# Homo sapiens ZNF628 Zinc finger protein 628 [Q5EBL2]

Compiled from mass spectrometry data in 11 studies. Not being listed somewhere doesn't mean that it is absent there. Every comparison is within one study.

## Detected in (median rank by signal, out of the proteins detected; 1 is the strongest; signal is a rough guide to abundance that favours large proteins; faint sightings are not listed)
  Merkel cell carcinoma xenograft tumor (Homo sapiens with Mus musculus) | no. 4900 of 11000 (1 study)
  Flp-In T-REx 293 cells | no. 5400 of 8300 (1 study)
  D283 Med cells | no. 5900 of 9600 (1 study)
  SEM cells | no. 5600 of 8100 (1 study)

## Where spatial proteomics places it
  nucleus | NCI-H1568 cells, NCI-H1975 cells, NCI-H2009 cells, NCI-H727 cells

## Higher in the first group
  Torin vs DMSO — cultured human cells (FamC set) — 1.4× (n=4)
  iPSC 201B7 vs parental dermal fibroblasts — human induced pluripotent stem cells 201B7 vs human dermal fibroblasts HDF1388 in culture — quantified only in iPSC (n=3)

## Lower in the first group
  gefitinib (48 h) vs untreated, both with control siRNA — human A431 epidermoid carcinoma cells — 1.4× (n=3)

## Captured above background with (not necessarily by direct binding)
  FLAG-SCRIB pull-down vs control pull-down — anti-FLAG pull-downs from human HEK293T cells — quantified only in SCRIB bait (n=9)
  Flag-YTHDC1 pull-down vs empty vector pull-down — anti-FLAG pull-downs from human HEK293T cells — quantified only in YTHDC1 WT (n=3)

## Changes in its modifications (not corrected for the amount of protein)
  T199 phosphorylation (Q5EBL2): 30 min anti-IgM stimulation vs unstimulated, both with DMSO solvent — human BL-2 Burkitt lymphoma cells — 4.7× lower (n=2)